hutI, Imidazolonepropionase, Staphylococcus aureus [Q2FVT6]

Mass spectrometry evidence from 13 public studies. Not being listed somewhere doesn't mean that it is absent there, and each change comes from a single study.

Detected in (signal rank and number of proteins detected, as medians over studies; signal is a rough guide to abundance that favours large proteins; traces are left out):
* cultured cells — rank 320 of 1500 (10 studies, middle half 280 to 580)

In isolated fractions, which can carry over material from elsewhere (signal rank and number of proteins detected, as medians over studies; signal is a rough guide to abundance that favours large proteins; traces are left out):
* cultured cells, cell surface — rank 190 of 750 (1 study)

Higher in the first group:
* Staphylococcus aureus NCTC8325 cultures in Mueller-Hinton broth; stationary phase vs exponential phase: 2× (n=4)
* secreted proteins (TCA-precipitated culture supernatant) of Staphylococcus aureus USA300 LAC grown in TSB for 15 h; xdrA mutant vs wild type, stationary phase (15 h): 2.5× (n=3)
* cells of Staphylococcus aureus USA300 LAC grown in TSB; 6 h vs 3 h of growth: 40× (n=4)
* cells of Staphylococcus aureus USA300 LAC grown in TSB; 16 h vs 3 h of growth: 69× (n=4)
* secreted proteins from Staphylococcus aureus USA300 LAC cultures grown in TSB; 16 h vs 3 h of growth: 4.1× (n=4)
* Staphylococcus aureus JE2 (MRSA) cultures grown on agar; growth in milk vs growth on bovine serum: 4.2× (n=5)

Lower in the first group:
* ciprofloxacin-sensitive Staphylococcus aureus (strain NCTC 8325 background); A549 cell infection environment vs TSB medium: 3.6× (n=3)
* Staphylococcus aureus USA300 LAC wild-type cells grown in TSB; 500 µM 2,2-dipyridyl (6 h) vs untreated: 16× (n=3)
* Staphylococcus aureus USA300 Lac (JE2) cells; 6 µM L15 (5 h) vs DMSO: 3× (n=4)
* Staphylococcus aureus JE2 (MRSA) cultures grown on agar; growth on bovine serum vs growth on BHI: 2.7× (n=5)